Fra10ac1, Protein FRA10AC1 homolog in Rattus norvegicus [Q5FVF1]

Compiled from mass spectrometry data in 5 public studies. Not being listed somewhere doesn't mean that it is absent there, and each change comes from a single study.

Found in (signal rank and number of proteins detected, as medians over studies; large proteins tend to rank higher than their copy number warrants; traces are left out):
• INS-1 832/13 cells [rank 2100 of 3200 (1 study)]
• PC12 cells [rank 1900 of 2900 (2 studies, 1200 to 2700)]
• cultured neuronal cells [rank 3900 of 6300 (1 study)]
• INS-1E cells [rank 5600 of 10000 (1 study)]

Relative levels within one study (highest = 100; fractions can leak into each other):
• fractions of INS-1E cells: cytoplasm 100, whole 33, nucleus 31, membranes 5

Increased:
• rat PC12 cells (total cell lysate) | ATG5 knockout vs wild type | 1.8-fold (n=3)

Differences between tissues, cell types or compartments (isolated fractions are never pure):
• Rattus norvegicus INS-1E cells | cytoplasm vs total lysate | 2.2-fold higher (n=3)
• Rattus norvegicus INS-1E cells | membrane fraction vs total lysate | 8-fold lower (n=3)